PA2843 (Phospho-2-dehydro-3-deoxyheptonate aldolase), Pseudomonas aeruginosa

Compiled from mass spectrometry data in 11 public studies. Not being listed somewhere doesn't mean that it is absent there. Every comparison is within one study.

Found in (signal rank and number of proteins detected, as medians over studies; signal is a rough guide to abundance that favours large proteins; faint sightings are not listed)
- cultured cells (Pseudomonas aeruginosa with Pseudomonas phage WCHPA-P1)	no. 960 of 3400 (1 study)
- cultured cells (Pseudomonas aeruginosa with Pseudomonas phage phiKZ)	no. 1000 of 3000 (2 studies)
- cultured cells	no. 1300 of 3100 (8 studies, middle half 1200 to 1500)

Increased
- hydrogen peroxide (2 h) vs untreated 2 h control, in Pseudomonas aeruginosa clinical isolate LESB58 grown in cation-adjusted Mueller-Hinton broth: 2.1× (n=4)

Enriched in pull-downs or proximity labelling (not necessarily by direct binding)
- heme probe IW39 vs DMSO, cells grown in minimal medium, in probe-labelled, biotin-enriched proteins from Pseudomonas aeruginosa PAO1 cells: 3.5× (n=4)
- heme probe IW02 vs DMSO, in probe-labelled, biotin-enriched proteins from Pseudomonas aeruginosa PAO1 cells: 2.4× (n=4)
- heme probe IW28 vs DMSO, in probe-labelled, biotin-enriched proteins from Pseudomonas aeruginosa PAO1 cells: 2.7× (n=4)